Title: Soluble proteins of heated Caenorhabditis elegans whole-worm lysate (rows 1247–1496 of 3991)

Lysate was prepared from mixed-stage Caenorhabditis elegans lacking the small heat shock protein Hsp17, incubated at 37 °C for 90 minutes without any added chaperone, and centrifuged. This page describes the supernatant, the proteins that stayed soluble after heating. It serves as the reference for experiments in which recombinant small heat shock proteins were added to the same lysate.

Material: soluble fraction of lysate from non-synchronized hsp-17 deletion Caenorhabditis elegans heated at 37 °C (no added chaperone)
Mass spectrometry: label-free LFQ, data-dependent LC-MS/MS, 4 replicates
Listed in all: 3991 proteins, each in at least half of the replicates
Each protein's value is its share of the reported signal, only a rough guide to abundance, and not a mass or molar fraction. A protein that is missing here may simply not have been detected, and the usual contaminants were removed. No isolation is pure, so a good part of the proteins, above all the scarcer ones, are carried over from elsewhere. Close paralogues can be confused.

Cytosolic Fe-S cluster assembly factor NUBP1 homolog (nubp-1) [79 ppm]
Probable N-acetylgalactosaminyltransferase 8 (gly-8) [79 ppm]
Aha1_N domain-containing protein (ahsa-1) [79 ppm]
FH2 domain-containing protein (CELE_Y55F3AM.13) [79 ppm]
Gamma-cystathionase (cbl-1) [78 ppm]
Probable glutathione S-transferase 5 (gst-5) [78 ppm]
Eukaryotic translation initiation factor 3 subunit E (eif-3.E) [78 ppm]
Hist_deacetyl domain-containing protein (hda-5) [78 ppm]
Putative pyridoxamine 5'-phosphate oxidase (F57B9.1) [78 ppm]
Autophagy-related protein 18 (atg-18) [78 ppm]
Aminotran_1_2 domain-containing protein (CELE_T25B9.1) [78 ppm]
Fibronectin type-III domain-containing protein (sax-7) [78 ppm]
Nucleolin homolog 1 (nucl-1) [78 ppm]
Microfilaria Surface-Associated protein (msa-1) [78 ppm]
GYF domain-containing protein gyf-1 (gyf-1) [78 ppm]
Ubiquitin-conjugating enzyme E2 2 (let-70) [78 ppm]
Phenazine biosynthesis-like domain-containing protein (CELE_T04A11.2) [78 ppm]
Methylmalonic aciduria type A homolog, mitochondrial (mmaa-1) [78 ppm]
Thioredoxin domain-containing protein (CELE_Y52E8A.3) [77 ppm]
Probable mitochondrial import inner membrane translocase subunit tin-44 (tin-44) [77 ppm]
Pyridoxal-dependent decarboxylase domain-containing protein 1 (C14H10.3) [77 ppm]
CD2AP homolog (cdap-2) [77 ppm]
NADH dehydrogenase [ubiquinone] iron-sulfur protein 4, mitochondrial (lpd-5) [77 ppm]
Uncharacterized protein ZK1320.2 (ZK1320.2) [77 ppm]
tRNA (guanine-N(7)-)-methyltransferase non-catalytic subunit (wdr-4) [76 ppm]
Peptidyl-prolyl cis-trans isomerase (cyn-12) [76 ppm]
Probable U6 snRNA-associated Sm-like protein LSm4 (lsm-4) [76 ppm]
G domain-containing protein (C18B2.5) [76 ppm]
Carbonic anhydrase (bca-2) [76 ppm]
TransThyretin-Related family domain (ttr-50) [76 ppm]
Ribonucleoside-diphosphate reductase large subunit (rnr-1) [76 ppm]
Ribosomal protein S6 kinase beta (rsks-1) [76 ppm]
Single-stranded DNA-binding protein, mitochondrial (mtss-1) [76 ppm]
Matrin-type domain-containing protein (CELE_T13H5.4) [76 ppm]
tRNA (guanine(26)-N(2))-dimethyltransferase (trm-1) [75 ppm]
Aspartate dehydrogenase domain-containing protein (CELE_F17C8.9) [75 ppm]
NTF2-related export protein (nxt-1) [75 ppm]
Pept_C1 domain-containing protein (CELE_F57F5.1) [75 ppm]
Saposin B-type domain-containing protein (spp-2) [75 ppm]
Translational repressor ifet-1 (ifet-1) [75 ppm]
Glutathione S-Transferase (gst-39) [75 ppm]
PX domain-containing protein (snx-6) [74 ppm]
Signal sequence receptor subunit alpha (trap-1) [74 ppm]
Poly [ADP-ribose] polymerase tankyrase (tank-1) [74 ppm]
Uncharacterized protein B0495.5 (B0495.5) [74 ppm]
DNA damage-binding protein 1 (ddb-1) [74 ppm]
Ubiquitin thioesterase otubain-like (otub-1) [73 ppm]
RNA polymerase II subunit A C-terminal domain phosphatase (fcp-1) [73 ppm]
GRIP domain-containing protein (C18C4.7) [73 ppm]
Ubiquitin fusion degradation protein 1 homolog (ufd-1) [73 ppm]
Ras-related protein Rab-3 (rab-3) [73 ppm]
PI31_Prot_N domain-containing protein (CELE_F09E5.7) [73 ppm]
BSD domain-containing protein (CELE_Y97E10AR.6) [73 ppm]
Spliceosome associated factor 3, U4/U6 recycling protein (sart-3) [73 ppm]
Aldo_ket_red domain-containing protein (CELE_ZC443.1) [72 ppm]
NHL (Ring finger b-box coiled coil) domain containing (nhl-2) [72 ppm]
Fatty Acid CoA Synthetase family (acs-5) [72 ppm]
Carboxypeptidase (ctsa-2) [72 ppm]
Acyl-coenzyme A thioesterase 8 (C37H5.13) [72 ppm]
Nematode Specific Peptide family (C04G2.9) [72 ppm]
Probable very-long-chain enoyl-CoA reductase art-1 (art-1) [71 ppm]
mRNA transport homolog 4 (mtr-4) [71 ppm]
Arrestin_C domain-containing protein (arrd-25) [71 ppm]
Serine/threonine-protein phosphatase 2A activator (CELE_Y71H2AM.20) [71 ppm]
RNA helicase (ddx-17) [71 ppm]
Uncharacterized protein R05D3.9 (R05D3.9/R05D3.10) [71 ppm]
TDP43_N domain-containing protein (C27H5.2) [71 ppm]
RRM domain-containing protein (rbm-26) [71 ppm]
OB domain-containing protein (sdz-24) [71 ppm]
60S ribosomal protein L29 (rpl-29) [70 ppm]
SERPIN domain-containing protein (srp-6) [70 ppm]
ATP-dependent RNA helicase laf-1 (laf-1) [70 ppm]
DB domain-containing protein (C49F8.3) [70 ppm]
NAD(P)-bd_dom domain-containing protein (nduf-9) [70 ppm]
Exportin-2 (xpo-2) [70 ppm]
Tubulin--tyrosine ligase-like protein 12 (ttll-12) [70 ppm]
Vacuolar protein-sorting-associated protein 36 (vps-36) [70 ppm]
Probable small nuclear ribonucleoprotein F (snr-5) [70 ppm]
USP domain-containing protein (CELE_T05H10.1) [70 ppm]
ALG-1 INteracting protein (ain-1) [70 ppm]
Uncharacterized protein C44B7.5 (C44B7.5) [70 ppm]
ABC transporter, class F (abcf-2) [69 ppm]
Nuclear pore complex protein Nup98-Nup96 (npp-10) [69 ppm]
JNK-interacting protein (unc-16) [69 ppm]
Bublin coiled-coil protein (bbln-1) [69 ppm]
Ethanolamine-phosphate phospho-lyase homolog 1 (eppl-1) [69 ppm]
TransThyretin-Related family domain (ttr-24) [69 ppm]
V-type proton ATPase subunit S1 (vha-19) [69 ppm]
T-complex protein 11-like protein 1 (CELE_M05D6.2) [69 ppm]
Probable splicing factor, arginine/serine-rich 6 (rsp-6) [69 ppm]
WD_REPEATS_REGION domain-containing protein (CELE_JC8.2) [68 ppm]
Mitochondrial 2-oxoglutarate/malate carrier protein (misc-1) [68 ppm]
Fatty acid-binding protein homolog 4 (lbp-4) [68 ppm]
Nudix hydrolase domain-containing protein (C50F4.16) [68 ppm]
Peptidyl-prolyl cis-trans isomerase 6 (cyn-6) [68 ppm]
CLE-1C protein (cle-1) [68 ppm]
Xanthine dehydrogenase (xdh-1) [68 ppm]
M20_dimer domain-containing protein (C44E12.1) [67 ppm]
40S ribosomal protein S29 (rps-29) [67 ppm]
AD domain-containing protein (CELE_M142.5) [67 ppm]
Putative hydroxypyruvate isomerase (C05D11.5) [67 ppm]
Aggrecan core protein (CELE_T23E7.2) [66 ppm]
MO25 (MOuse embryo scaffolding Protein) homolog (mop-25.1) [66 ppm]
Piwi-like protein (sago-1) [66 ppm]
Probable thioredoxin-2 (trx-2) [66 ppm]
WD_REPEATS_REGION domain-containing protein (dyci-1) [66 ppm]
SHSP domain-containing protein (hsp-12.3) [65 ppm]
Doa4-Independent Degradation, homologous to yeast Did2 (did-2) [65 ppm]
Putative pseudouridine synthase B0024.11 (B0024.11) [65 ppm]
Serine/threonine-protein phosphatase Pgam5, mitochondrial (pgam-5) [65 ppm]
Major sperm protein (vpr-1) [65 ppm]
Histone H2A.V (htz-1) [65 ppm]
Probable maleylacetoacetate isomerase (gst-42) [65 ppm]
Uncharacterized protein B0035.15 (B0035.15) [65 ppm]
LysM domain-containing protein (lmd-3) [65 ppm]
Elongation factor G, mitochondrial (gfm-1) [65 ppm]
Mitochondrial import inner membrane translocase subunit tim-13 (tin-13) [65 ppm]
Mitogen-activated protein kinase mpk-1 (mpk-1) [65 ppm]
NADPH--cytochrome P450 reductase (emb-8) [65 ppm]
CYtochrome P450 family (cyp-25a2) [64 ppm]
m7GpppX diphosphatase (dcs-1) [64 ppm]
Microtubule-Associated Protein Homolog (maph-1.2) [64 ppm]
SYM-1 protein (sym-1) [64 ppm]
BAR domain-containing protein (CELE_F35A5.8) [64 ppm]
Downstream Of DAF-16 (Regulated by DAF-16) (dod-18) [64 ppm]
Disease resistance R13L4/SHOC-2-like LRR domain-containing protein (CELE_F56A8.3) [64 ppm]
Tyramine beta-hydroxylase (tbh-1) [64 ppm]
DUF19 domain-containing protein (CELE_F54F7.3) [64 ppm]
IST1 homolog (istr-1) [64 ppm]
GyrI-like domain-containing protein (CELE_T24H7.9) [64 ppm]
Phosphatidylinositol transfer protein N-terminal domain-containing protein (CELE_Y54F10AR.1) [63 ppm]
TYRosinase (tyr-4) [63 ppm]
Endoplasmic reticulum transmembrane protein (4D656) [63 ppm]
Nicotinate phosphoribosyltransferase (nprt-1) [63 ppm]
Translocon-associated protein subunit beta (trap-2) [63 ppm]
Glycerol-3-phosphate phosphatase (C45E5.1) [63 ppm]
RIIa domain-containing protein (CELE_F39H12.3) [63 ppm]
UPF0462 protein C4orf33 homolog (C33A12.3) [63 ppm]
Gamma-glutamyltransferase (CELE_T03D8.6) [62 ppm]
Proteasome activator complex subunit 4 (C14C10.5) [62 ppm]
HATPase_c domain-containing protein (hsp-75) [62 ppm]
Aminopeptidase-like protein AC3.5 (AC3.5) [62 ppm]
Transposase (B0513.4) [62 ppm]
PID domain-containing protein (dab-1) [62 ppm]
Hydantoinase_B domain-containing protein (CELE_Y38F2AR.12) [62 ppm]
Enolase-phosphatase E1 (F58H1.3) [62 ppm]
Homeobox protein cut-like (CELE_Y56A3A.7) [62 ppm]
E3 ubiquitin-protein ligase hecd-1 (hecd-1) [62 ppm]
Protein HIstidine Phosphatase (phip-1) [61 ppm]
Phosphoinositide phospholipase C (plc-4) [61 ppm]
Density-regulated protein homolog (Y47D3A.21) [61 ppm]
NFU1 iron-sulfur cluster scaffold homolog, mitochondrial (lpd-8) [61 ppm]
Skp1-related protein (skr-4) [61 ppm]
Polysaccharide biosynthesis domain-containing protein (CELE_Y54E5A.5) [61 ppm]
Probable actin-related protein 2/3 complex subunit 3 (arx-5) [61 ppm]
Microtubule-Associated Protein Homolog (maph-1.3) [61 ppm]
Hypoxia up-regulated protein 1 (CELE_T14G8.3) [60 ppm]
Peroxidase skpo-1 (skpo-1) [60 ppm]
GB1/RHD3-type G domain-containing protein (atln-1) [60 ppm]
N-acetyltransferase domain-containing protein (CELE_F21C10.9) [60 ppm]
Oxidored_FMN domain-containing protein (CELE_F17A9.4) [60 ppm]
RRM domain-containing protein (cpf-2) [60 ppm]
C-type lectin domain-containing protein 91 (clec-91) [60 ppm]
Probable ubiquitin-conjugating enzyme E2 7 (ubc-7) [60 ppm]
Uncharacterized protein (C18B2.3) [60 ppm]
TransThyretin-Related family domain (ttr-47) [60 ppm]
TropoNin T (tnt-4) [60 ppm]
Protein lin-28 (lin-28) [60 ppm]
Ground-like domain-containing protein (grd-3) [60 ppm]
Peroxiredoxin-like 2A (CELE_R53.5) [60 ppm]
Secreted protein (CELE_F19C7.1) [60 ppm]
C-type lectin domain-containing protein 87 (clec-87) [60 ppm]
SHSP domain-containing protein (CELE_Y55F3BR.6) [60 ppm]
Dynein light intermediate chain (dli-1) [59 ppm]
Ran GTPase-activating protein 2 (ran-2) [59 ppm]
Peptidyl-prolyl cis-trans isomerase (pinn-1) [59 ppm]
COX6C domain-containing protein (cox-6c) [59 ppm]
THaumatiN family (thn-2) [59 ppm]
COP9 signalosome complex subunit 4 (csn-4) [59 ppm]
Spectrin beta chain (sma-1) [59 ppm]
DUF4440 domain-containing protein (CELE_R02C2.7) [59 ppm]
DUF19 domain-containing protein (CELE_Y34B4A.6) [59 ppm]
Peptidyl-prolyl cis-trans isomerase E (cyn-13) [59 ppm]
Alpha-galactosidase (gana-1) [59 ppm]
ATP-dependent dihydroxyacetone kinase (CELE_W02H5.8) [59 ppm]
Microtubule End Binding Protein (ebp-2) [58 ppm]
DUF4440 domain-containing protein (CELE_F19F10.3) [58 ppm]
Delta(24)-sterol reductase (CELE_Y7A5A.1) [58 ppm]
Enoyl-CoA Hydratase (ech-2) [58 ppm]
Non-muscle MYosin (nmy-1) [58 ppm]
DUF281 domain-containing protein (C50F2.4) [58 ppm]
Carn_acyltransf domain-containing protein (CELE_T20B3.1) [58 ppm]
MATH domain-containing protein (pqn-87) [58 ppm]
HTH cro/C1-type domain-containing protein (mbf-1) [58 ppm]
Protein phosphatase 2B regulatory subunit cnb-1 (cnb-1) [58 ppm]
Reticulon-4-interacting protein 1, mitochondrial (rad-8) [57 ppm]
Dynamin-1-like protein drp-1 (drp-1) [57 ppm]
SHSP domain-containing protein (hsp-12.1) [57 ppm]
Protein DDI1 homolog 1 (ddi-1) [57 ppm]
ZnMc domain-containing protein (zmp-4) [57 ppm]
Nuclear pore complex protein npp-16 (npp-16) [57 ppm]
Ubiquinol-Cytochrome c oxidoReductase complex (ucr-11) [57 ppm]
Mitotic checkpoint protein bub-3 (bub-3) [57 ppm]
Tumorous Enhancer of Glp-1(Gf) (teg-1) [57 ppm]
Serine/threonine-protein kinase mrck-1 (mrck-1) [57 ppm]
PKS_ER domain-containing protein (CELE_R04B5.5) [57 ppm]
N-alpha-acetyltransferase 16, NatA auxiliary subunit (hpo-29) [57 ppm]
Secreted protein (CELE_F40F8.5) [56 ppm]
ATP synthase F(0) complex subunit B1, mitochondrial (asb-1) [56 ppm]
Glutathione S-Transferase (gst-27) [56 ppm]
Ragulator complex protein LAMTOR2 homolog (lmtr-2) [56 ppm]
ABC transmembrane type-1 domain-containing protein (haf-9) [56 ppm]
Zygote defective protein 9 (zyg-9) [56 ppm]
PX domain-containing protein (snx-1) [55 ppm]
Cytochrome c oxidase polypeptide VIIc (CELE_F29B9.11) [55 ppm]
Pre-mRNA-splicing factor ATP-dependent RNA helicase ddx-15 (ddx-15) [55 ppm]
DUF148 domain-containing protein (CELE_ZK822.2) [55 ppm]
Tubulin beta-4 chain (tbb-4) [55 ppm]
CCR4-NOT transcription complex subunit let-711 (let-711) [55 ppm]
VWFA domain-containing protein (C18H7.1) [55 ppm]
Cleavage and polyadenylation specificity factor subunit 5 (cfim-1) [55 ppm]
Serine palmitoyltransferase 1 (sptl-1) [55 ppm]
Peptidyl-prolyl cis-trans isomerase 11 (cyn-11) [55 ppm]
ERGIC-53-like protein (ile-1) [55 ppm]
Sensory AXon guidance (sax-2) [55 ppm]
Coronin-like protein cor-1 (cor-1) [55 ppm]
DeHydrogenases, Short chain (dhs-18) [55 ppm]
Anion exchange protein (abts-1) [55 ppm]
SNF chromatin remodeling Complex component (snfc-5) [54 ppm]
AP-2 complex subunit mu (dpy-23) [54 ppm]
Spliceosome Associated Rna (RNA) binding facTor (sart-1) [54 ppm]
Cell division control protein 42 homolog (cdc-42) [54 ppm]
UBX domain-containing protein 3 (ubxn-3) [54 ppm]
dUTP diphosphatase (dut-1) [54 ppm]
HIT domain-containing protein (hint-3) [54 ppm]
Protein argonaute (alg-2) [54 ppm]
Probable peptidyl-tRNA hydrolase 2 (C24G6.8) [54 ppm]
DeHydrogenases, Short chain (dhs-11) [54 ppm]
Lissencephaly-1 homolog (lis-1) [54 ppm]
DUF4440 domain-containing protein (CELE_F09E10.7) [54 ppm]
Uncharacterized protein F36G3.2 (F36G3.2) [54 ppm]
Secreted protein (CELE_Y37D8A.19) [54 ppm]
Thymidylate kinase (dtmk-1) [54 ppm]
Palmitoyl-CoA hydrolase (C17C3.1) [53 ppm]
Putative complexin-1 (cpx-1) [53 ppm]
Probable acyl-coenzyme A oxidase acox-1.5 (acox-1.5) [53 ppm]
Abnormal cell migration protein 18-like fibronectin type I domain-containing protein (CELE_R05A10.1) [53 ppm]
MATH (Meprin-associated Traf homology) domain containing (math-38) [53 ppm]
AP-1 complex subunit gamma (apg-1) [53 ppm]
SERPIN domain-containing protein (srp-2) [53 ppm]